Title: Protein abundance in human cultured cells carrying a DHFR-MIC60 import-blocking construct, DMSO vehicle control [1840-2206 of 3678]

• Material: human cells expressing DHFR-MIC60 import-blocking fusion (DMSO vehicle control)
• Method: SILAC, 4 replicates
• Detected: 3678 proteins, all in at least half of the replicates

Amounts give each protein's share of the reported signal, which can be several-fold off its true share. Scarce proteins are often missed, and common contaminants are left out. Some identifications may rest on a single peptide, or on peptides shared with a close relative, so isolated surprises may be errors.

CIP2A [Q8TCG1]: 29 ppm; YIF1B [Q5BJH7]: 29 ppm; RHOB [P62745]: 29 ppm; STX6 [O43752]: 29 ppm; ADPGK [Q9BRR6]: 29 ppm; CGN [Q9P2M7]: 29 ppm; CSTF3 [Q12996]: 29 ppm; BYSL [Q13895]: 29 ppm; ABHD3 [Q8WU67]: 28 ppm; LACTB [P83111]: 28 ppm; LPCAT2 [Q7L5N7]: 28 ppm; ETFDH [Q16134]: 28 ppm; GALNT6 [Q8NCL4]: 28 ppm; TRIM33 [Q9UPN9]: 28 ppm; MAGOHB [Q96A72]: 28 ppm; RHEB [Q15382]: 28 ppm; ITM2B [Q9Y287]: 28 ppm; TOR1B [O14657]: 28 ppm; BET1 [O15155]: 28 ppm; FOXRED1 [Q96CU9]: 28 ppm; LPGAT1 [Q92604]: 28 ppm; POLDIP3 [Q9BY77]: 28 ppm; TXN [P10599]: 28 ppm; EIF3G [O75821]: 28 ppm.
ALG5 [Q9Y673]: 28 ppm; AARS1 [P49588]: 28 ppm; ACBD3 [Q9H3P7]: 28 ppm; PAK1IP1 [Q9NWT1]: 28 ppm; PSMD6 [Q15008]: 28 ppm; STAU1 [O95793]: 28 ppm; ARF6 [P62330]: 28 ppm; PPFIA1 [Q13136]: 27 ppm; NXF1 [Q9UBU9]: 27 ppm; NDUFA12 [Q9UI09]: 27 ppm; GRB2 [P62993]: 27 ppm; RBM28 [Q9NW13]: 27 ppm; PCNT [O95613]: 27 ppm; CDIPT [O14735]: 27 ppm; POLR2B [P30876]: 27 ppm; OS9 [Q13438]: 27 ppm; SKIC2 [Q15477]: 27 ppm; TMEM160 [Q9NX00]: 27 ppm; MRPL17 [Q9NRX2]: 27 ppm; CCAR2 [Q8N163]: 27 ppm; CHID1 [Q9BWS9]: 27 ppm; AKAP9 [Q99996]: 27 ppm; GLA [P06280]: 27 ppm; ACADSB [P45954]: 27 ppm.
NOA1 [Q8NC60]: 27 ppm; AGRN [O00468]: 27 ppm; WDR36 [Q8NI36]: 27 ppm; KIF23 [Q02241]: 27 ppm; SLC33A1 [O00400]: 27 ppm; WRNIP1 [Q96S55]: 27 ppm; GOLGA1 [Q92805]: 26 ppm; LARP4B [Q92615]: 26 ppm; NRAS [P01111]: 26 ppm; TMEM167A [Q8TBQ9]: 26 ppm; MRPL13 [Q9BYD1]: 26 ppm; KIF4A [O95239]: 26 ppm; PDPR [Q8NCN5]: 26 ppm; PLBD2 [Q8NHP8]: 26 ppm; SUGT1 [Q9Y2Z0]: 26 ppm; ELOVL1 [Q9BW60]: 26 ppm; CKB [P12277]: 26 ppm; MRPL46 [Q9H2W6]: 26 ppm; DNAJC5 [Q9H3Z4]: 26 ppm; SPATS2L [Q9NUQ6]: 26 ppm; HEATR3 [Q7Z4Q2]: 26 ppm; ARPC5L [Q9BPX5]: 26 ppm; AIFM2 [Q9BRQ8]: 26 ppm; BCLAF1 [Q9NYF8]: 26 ppm.
UQCRB [P14927]: 26 ppm; NUP153 [P49790]: 26 ppm; USP33 [Q8TEY7]: 26 ppm; CAPG [P40121]: 25 ppm; NES [P48681]: 25 ppm; MT-ND4 [P03905]: 25 ppm; ODR4 [Q5SWX8]: 25 ppm; UTP4 [Q969X6]: 25 ppm; OLA1 [Q9NTK5]: 25 ppm; GOT1 [P17174]: 25 ppm; NENF [Q9UMX5]: 25 ppm; IPO4 [Q8TEX9]: 25 ppm; UPF3B [Q9BZI7]: 25 ppm; TMEM161A [Q9NX61]: 25 ppm; MYO5A [Q9Y4I1]: 25 ppm; KRR1 [Q13601]: 25 ppm; ALDH5A1 [P51649]: 25 ppm; RBM17 [Q96I25]: 25 ppm; ERBB2 [P04626]: 25 ppm; DPM3 [Q9P2X0]: 25 ppm; ASAH1 [Q13510]: 25 ppm; GPRC5C [Q9NQ84]: 25 ppm; MIGA1 [Q8NAN2]: 25 ppm; NOL11 [Q9H8H0]: 25 ppm.
PSMA7 [O14818]: 25 ppm; USP10 [Q14694]: 25 ppm; TBC1D24 [Q9ULP9]: 25 ppm; RTN4RL2 [Q86UN3]: 25 ppm; UGGT2 [Q9NYU1]: 25 ppm; MTERF3 [Q96E29]: 25 ppm; CPNE8 [Q86YQ8]: 25 ppm; KRAS [P01116]: 24 ppm; HIBADH [P31937]: 24 ppm; GNAQ [P50148]: 24 ppm; SH3BP4 [Q9P0V3]: 24 ppm; WASHC5 [Q12768]: 24 ppm; TWF2 [Q6IBS0]: 24 ppm; CBX5 [P45973]: 24 ppm; SLC38A10 [Q9HBR0]: 24 ppm; TIMM17A [Q99595]: 24 ppm, seen in 3 of 4; ATP5IF1 [Q9UII2]: 24 ppm; ACIN1 [Q9UKV3]: 24 ppm; LSM12 [Q3MHD2]: 24 ppm; ZFR [Q96KR1]: 24 ppm; PFKP [Q01813]: 24 ppm; XRN2 [Q9H0D6]: 24 ppm; MVP [Q14764]: 24 ppm; NEMF [O60524]: 24 ppm.
TUBGCP2 [Q9BSJ2]: 24 ppm; PLS1 [Q14651]: 24 ppm; NDUFB3 [O43676]: 24 ppm; KIAA0319L [Q8IZA0]: 24 ppm; UBQLN1 [Q9UMX0]: 24 ppm; TXLNG [Q9NUQ3]: 24 ppm; ZNF326 [Q5BKZ1]: 24 ppm; NDUFS7 [O75251]: 24 ppm; LUC7L3 [O95232]: 24 ppm; WNK1 [Q9H4A3]: 24 ppm; MRPL49 [Q13405]: 24 ppm; SCO1 [O75880]: 23 ppm; SLC44A1 [Q8WWI5]: 23 ppm; EXOC3 [O60645]: 23 ppm; EDEM3 [Q9BZQ6]: 23 ppm; MT-CYB [P00156]: 23 ppm; VPS18 [Q9P253]: 23 ppm; SYVN1 [Q86TM6]: 23 ppm; RMND1 [Q9NWS8]: 23 ppm; KIF14 [Q15058]: 23 ppm; MRPL2 [Q5T653]: 23 ppm; NOL7 [Q9UMY1]: 23 ppm; EXOC7 [Q9UPT5]: 23 ppm; MICU1 [Q9BPX6]: 23 ppm.
TDRKH [Q9Y2W6]: 23 ppm; ATXN2 [Q99700]: 23 ppm; KDELR3 [O43731]: 23 ppm; SMIM13 [P0DJ93]: 23 ppm; TIMM10 [P62072]: 23 ppm; DHX37 [Q8IY37]: 23 ppm; HMGB2 [P26583]: 23 ppm; RFC2 [P35250]: 23 ppm; CHCHD4 [Q8N4Q1]: 23 ppm; PEX1 [O43933]: 23 ppm; SSB [P05455]: 23 ppm; SART3 [Q15020]: 22 ppm; ARFGEF2 [Q9Y6D5]: 22 ppm; MAP2K2 [P36507]: 22 ppm; VAMP3 [Q15836]: 22 ppm; ITSN2 [Q9NZM3]: 22 ppm; HK1 [P19367]: 22 ppm; MRE11 [P49959]: 22 ppm; PGD [P52209]: 22 ppm; XXYLT1 [Q8NBI6]: 22 ppm; NAT10 [Q9H0A0]: 22 ppm; GIPC1 [O14908]: 22 ppm; PEDS1 [A5PLL7]: 22 ppm; MSH6 [P52701]: 22 ppm.
C1QTNF6 [Q9BXI9]: 22 ppm; ABCC5 [O15440]: 22 ppm; MRPS14 [O60783]: 22 ppm; CAB39 [Q9Y376]: 22 ppm; MSH2 [P43246]: 22 ppm; LRRFIP1 [Q32MZ4]: 22 ppm; RAB3GAP1 [Q15042]: 22 ppm; CCDC86 [Q9H6F5]: 22 ppm; SCAMP2 [O15127]: 22 ppm; RAE1 [P78406]: 22 ppm; RAB29 [O14966]: 22 ppm; ARHGEF11 [O15085]: 22 ppm; BAIAP2 [Q9UQB8]: 22 ppm; STX12 [Q86Y82]: 22 ppm; DDX47 [Q9H0S4]: 22 ppm; MAP4K4 [O95819]: 22 ppm; ZC3H15 [Q8WU90]: 22 ppm; DMD [P11532]: 22 ppm; SART1 [O43290]: 21 ppm; CANT1 [Q8WVQ1]: 21 ppm; GPKOW [Q92917]: 21 ppm; GTF2B [Q00403]: 21 ppm; MSMO1 [Q15800]: 21 ppm; COL5A1 [P20908]: 21 ppm.
TIMM17B [O60830]: 21 ppm; NDUFAF3 [Q9BU61]: 21 ppm; GET4 [Q7L5D6]: 21 ppm; TUBB2A [Q13885]: 21 ppm; RBM12 [Q9NTZ6]: 21 ppm; COG3 [Q96JB2]: 21 ppm; FASTKD3 [Q14CZ7]: 21 ppm; DHRS4 [Q9BTZ2]: 21 ppm; FANCD2 [Q9BXW9]: 21 ppm; LIG1 [P18858]: 21 ppm; ATP6V1E1 [P36543]: 21 ppm; PSMA3 [P25788]: 21 ppm; PIK3C2A [O00443]: 21 ppm; GTPBP10 [A4D1E9]: 21 ppm; SKIC3 [Q6PGP7]: 21 ppm; KPNA1 [P52294]: 21 ppm; RIC8A [Q9NPQ8]: 21 ppm; ADGRG2 [Q8IZP9]: 21 ppm; KIAA1671 [Q9BY89]: 21 ppm; EIF6 [P56537]: 21 ppm; SMARCA4 [P51532]: 21 ppm; DCXR [Q7Z4W1]: 21 ppm; FTSJ3 [Q8IY81]: 21 ppm; PLAA [Q9Y263]: 21 ppm.
BAK1 [Q16611]: 21 ppm; RTRAF [Q9Y224]: 21 ppm; AXL [P30530]: 21 ppm; DEGS1 [O15121]: 21 ppm; TWF1 [Q12792]: 21 ppm; HIP1R [O75146]: 21 ppm; SRRM1 [Q8IYB3]: 21 ppm; COQ8A [Q8NI60]: 21 ppm; NUP62 [P37198]: 21 ppm; PDF [Q9HBH1]: 20 ppm; NDUFB9 [Q9Y6M9]: 20 ppm; TFB1M [Q8WVM0]: 20 ppm; UTP15 [Q8TED0]: 20 ppm; PSMD1 [Q99460]: 20 ppm; PELP1 [Q8IZL8]: 20 ppm; ERG28 [Q9UKR5]: 20 ppm; COG4 [Q9H9E3]: 20 ppm; CEBPZ [Q03701]: 20 ppm; SEH1L [Q96EE3]: 20 ppm; EIF2B4 [Q9UI10]: 20 ppm; DDX39A [O00148]: 20 ppm; PRORP [O15091]: 20 ppm; COX20 [Q5RI15]: 20 ppm; TMEM132A [Q24JP5]: 20 ppm.
CAST [P20810]: 20 ppm; HP1BP3 [Q5SSJ5]: 20 ppm; FSTL3 [O95633]: 20 ppm; PIGG [Q5H8A4]: 20 ppm; COQ6 [Q9Y2Z9]: 20 ppm; HSD17B7 [P56937]: 20 ppm; ALG1 [Q9BT22]: 20 ppm; PTPRJ [Q12913]: 20 ppm; ECSIT [Q9BQ95]: 20 ppm; CCAR1 [Q8IX12]: 20 ppm; UBAP2 [Q5T6F2]: 20 ppm; DRG2 [P55039]: 20 ppm; PIK3R4 [Q99570]: 20 ppm; RPS29 [P62273]: 20 ppm; LYPD3 [O95274]: 20 ppm; LEMD2 [Q8NC56]: 19 ppm; DNAJC15 [Q9Y5T4]: 19 ppm; HCFC1 [P51610]: 19 ppm; CCZ1B [P86790]: 19 ppm; YIPF6 [Q96EC8]: 19 ppm; TEFM [Q96QE5]: 19 ppm; CDKAL1 [Q5VV42]: 19 ppm; PLCD3 [Q8N3E9]: 19 ppm; DHTKD1 [Q96HY7]: 19 ppm.
COPS4 [Q9BT78]: 19 ppm; SLC35A3 [Q9Y2D2]: 19 ppm; TUBG1 [P23258]: 19 ppm; CHERP [Q8IWX8]: 19 ppm; NUP35 [Q8NFH5]: 19 ppm; USP9X [Q93008]: 19 ppm; TAMM41 [Q96BW9]: 19 ppm; SNRPE [P62304]: 19 ppm; TIMM21 [Q9BVV7]: 19 ppm; CUL4A [Q13619]: 19 ppm; EHD4 [Q9H223]: 19 ppm; SKIC8 [Q9GZS3]: 19 ppm; DNAJC1 [Q96KC8]: 19 ppm; CTSB [P07858]: 19 ppm; CEP131 [Q9UPN4]: 19 ppm; ABCF3 [Q9NUQ8]: 19 ppm; PRMT5 [O14744]: 19 ppm; TMEM131 [Q92545]: 19 ppm; CCDC124 [Q96CT7]: 19 ppm; IFI16 [Q16666]: 19 ppm; PSMB2 [P49721]: 19 ppm; MCTS1 [Q9ULC4]: 19 ppm; GRWD1 [Q9BQ67]: 19 ppm; SUZ12 [Q15022]: 19 ppm.
HLA-C [P10321]: 19 ppm; MGAT1 [P26572]: 19 ppm; STAG2 [Q8N3U4]: 19 ppm; NIFK [Q9BYG3]: 19 ppm; SDAD1 [Q9NVU7]: 19 ppm; CNPY3 [Q9BT09]: 19 ppm; GMPS [P49915]: 18 ppm; RPS21 [P63220]: 18 ppm; POLR1A [O95602]: 18 ppm; ATP7A [Q04656]: 18 ppm; ILK [Q13418]: 18 ppm; MT-ND1 [P03886]: 18 ppm; SRSF6 [Q13247]: 18 ppm; PEX13 [Q92968]: 18 ppm; ANXA7 [P20073]: 18 ppm; KYAT3 [Q6YP21]: 18 ppm; DNAAF5 [Q86Y56]: 18 ppm; DDX23 [Q9BUQ8]: 18 ppm; SUPT6H [Q7KZ85]: 18 ppm; UBE2J1 [Q9Y385]: 18 ppm; ECE1 [P42892]: 18 ppm; CDC42BPB [Q9Y5S2]: 18 ppm; SNU13 [P55769]: 18 ppm; COPS5 [Q92905]: 18 ppm.
IDH1 [O75874]: 18 ppm; PMVK [Q15126]: 18 ppm; YKT6 [O15498]: 18 ppm; SMARCE1 [Q969G3]: 18 ppm; RFC1 [P35251]: 18 ppm; RRAGA [Q7L523]: 18 ppm; HDAC2 [Q92769]: 18 ppm; SUPT5H [O00267]: 18 ppm; ITGA2 [P17301]: 18 ppm; CDC42EP1 [Q00587]: 18 ppm; LMAN2L [Q9H0V9]: 18 ppm; RAD50 [Q92878]: 17 ppm; OXSM [Q9NWU1]: 17 ppm; SBNO1 [A3KN83]: 17 ppm; UBE2O [Q9C0C9]: 17 ppm; PSMB3 [P49720]: 17 ppm; MSI2 [Q96DH6]: 17 ppm; HIGD1A [Q9Y241]: 17 ppm; GADD45GIP1 [Q8TAE8]: 17 ppm; PPP1R18 [Q6NYC8]: 17 ppm; SMN1 [Q16637]: 17 ppm; NLN [Q9BYT8]: 17 ppm; NOMO2 [Q5JPE7]: 17 ppm; NPM3 [O75607]: 17 ppm.
RRP9 [O43818]: 17 ppm; SYNJ2BP [P57105]: 17 ppm; CEMIP2 [Q9UHN6]: 17 ppm; IBA57 [Q5T440]: 17 ppm; WARS1 [P23381]: 17 ppm; TGFB1 [P01137]: 17 ppm; PURA [Q00577]: 17 ppm; DDX19A [Q9NUU7]: 17 ppm; PLSCR1 [O15162]: 17 ppm; TRIO [O75962]: 17 ppm; FNDC3A [Q9Y2H6]: 17 ppm; KLC2 [Q9H0B6]: 17 ppm; STX3 [Q13277]: 17 ppm; SELENOT [P62341]: 17 ppm; GFPT1 [Q06210]: 17 ppm; MRPL48 [Q96GC5]: 17 ppm; STK26 [Q9P289]: 17 ppm; CDC42BPA [Q5VT25]: 17 ppm; DNAJC9 [Q8WXX5]: 17 ppm; SLC49A4 [Q96SL1]: 16 ppm; ATP1A2 [P50993]: 16 ppm; RPA1 [P27694]: 16 ppm; AMACR [Q9UHK6]: 16 ppm; MSLN [Q13421]: 16 ppm.
CAMLG [P49069]: 16 ppm; NPR1 [P16066]: 16 ppm; UPF2 [Q9HAU5]: 16 ppm; PWP2 [Q15269]: 16 ppm; TRNT1 [Q96Q11]: 16 ppm; WDR70 [Q9NW82]: 16 ppm; HFE [Q30201]: 16 ppm.